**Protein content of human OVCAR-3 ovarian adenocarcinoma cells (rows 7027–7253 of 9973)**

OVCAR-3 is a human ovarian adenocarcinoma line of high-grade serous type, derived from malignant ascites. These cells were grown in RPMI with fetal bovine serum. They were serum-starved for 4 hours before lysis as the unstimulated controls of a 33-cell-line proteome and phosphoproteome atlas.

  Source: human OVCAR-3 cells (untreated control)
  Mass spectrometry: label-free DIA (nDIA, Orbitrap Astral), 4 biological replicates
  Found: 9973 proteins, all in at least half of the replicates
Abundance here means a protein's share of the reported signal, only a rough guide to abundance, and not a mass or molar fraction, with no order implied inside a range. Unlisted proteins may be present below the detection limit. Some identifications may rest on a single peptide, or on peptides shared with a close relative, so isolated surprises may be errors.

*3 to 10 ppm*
ABCB8; ACACB; ADAMTS15; ADGRG6; ADGRL2; AKR1B10; ALG11; AMIGO2; ANAPC16; ANO7; AP5S1; ARHGAP23; ARHGEF37; ARID5A; ASB9; ATF7; ATP2B2; BACH1; BAP1; BBS7; BCHE.
BCL2L2; BCL7C; BOC; BOD1; BORCS7; BRPF3; C15orf40; C5orf24; CAPN6; CARMIL2; CCPG1; CDAN1; CDC42EP2; CDC42EP5; CDK17; CDS2; CENATAC; CERS4; CLCN5; CMTR2; COL26A1.
COL6A3; CPNE4; CSNK1G1; CUEDC2; CYB561; CYP1B1; DCAF10; DENND6A; DGKE; DIS3L; DNAJC5; DTWD2; DUSP11; DYNC2I2; DYSF; EFNA1; ELAC1; EMC6; EPC2; ESCO2; ESRRB.
ETFRF1; FAAH; FAM110A; FAM169A; FAM193A; FAM222B; FBXO11; FGD3; FRRS1; FUT11; GABPB1; GMIP; GNPTG; GORASP1; GPBP1L1; GRAMD4; GRIP1; GSTA1; HEG1; HYCC2; IDUA.
IFIT1; IFIT2; IFIT3; IL6ST; ILRUN; ISG20; JMJD4; JMJD7; JPH2; KALRN; KAT2A; KRT3; LAMA4; LARP1B; LDB1; LINGO1; LONRF3; LRFN1; LRP6; LYRM1; MAP3K11.
MARF1; MBLAC2; MBTD1; MCM9; MCOLN1; MDM1; MED21; MEIS1; MIB2; MRS2; MTBP; MTCL1; MTFMT; MTFR2; MYBPC3; MYO1G; NARF; NECTIN1; NECTIN4; NES; NGRN.
NOMO1; NR1H2; NRBP2; PAM; PAN3; PCGF3; PCGF6; PCNX3; PDSS1; PHYKPL; PIAS3; PLCE1; PLEK2; PLPP3; PLXNA2; PNMA5; PPP1R14A; PPP1R16A; PRKAR1B; PTPRM; PTS.
PUS10; PUS3; PYROXD2; R3HCC1L; RAD51; RAD51C; RAP2C; RBPMS2; RFXAP; RGS20; RLIG1; RMI1; RPUSD4; RRAGC; RUSC1; RWDD2B; S100A8; SAP30; SASH1; SEMA3C; SGO2.
SH2B1; SH2D3A; SH3YL1; SHFL; SIN3B; SLC36A1; SLC37A4; SLC9A6; SMG6; SMYD2; SNTA1; SNX19; SNX30; SPA17; SPATA33; SRGAP1; STK11; STX18; SUPT20H; SYS1; TASP1.
TBC1D4; TBC1D7; TDRD3; TEAD3; TERF1; TFAP4; TIPIN; TLK1; TMEM120B; TMEM125; TMEM164; TMEM51; TNK1; TPST2; TRAF3IP2; TRIM27; TRPC4AP; TUBGCP5; TUSC1; UBE2J2; UBN2.
ULK1; UPRT; USP6NL; VPS54; WASF1; WDR19; ZBTB11; ZBTB40; ZBTB43; ZCCHC10; ZNF121; ZNF24; ZNF330; ZNF507; ZNF668; ZNF691; ZNF829.